**Oryza sativa GF14A (14-3-3-like protein GF14-A)**

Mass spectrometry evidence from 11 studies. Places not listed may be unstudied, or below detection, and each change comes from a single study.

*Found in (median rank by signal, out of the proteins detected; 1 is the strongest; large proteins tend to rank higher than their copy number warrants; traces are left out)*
anther — rank 74 of 1700 (1 study)
seedling — rank 360 of 4200 (1 study)
seed — rank 500 of 6000 (1 study)
shoot — rank 510 of 4300 (1 study)
shoot (Oryza sativa with Rhizoctonia solani) — rank 510 of 4300 (1 study)
leaf — rank 690 of 6200 (7 studies, 56 to 1900)
leaf (Oryza sativa with Schizotetranychus oryzae) — rank 330 of 510 (1 study)
cultured cells — rank 760 of 1900 (1 study)
leaf (Oryza sativa with Magnaporthe oryzae) — rank 1200 of 2300 (1 study)

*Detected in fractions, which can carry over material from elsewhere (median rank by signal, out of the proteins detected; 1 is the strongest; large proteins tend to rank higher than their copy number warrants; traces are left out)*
shoot, extracellular vesicles — rank 760 of 3900 (1 study)
shoot, extracellular vesicles (Oryza sativa with Rhizoctonia solani) — rank 840 of 3300 (1 study)

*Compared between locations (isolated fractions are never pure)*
Oryza sativa | seed vs leaf | 3.9-fold higher (n=3)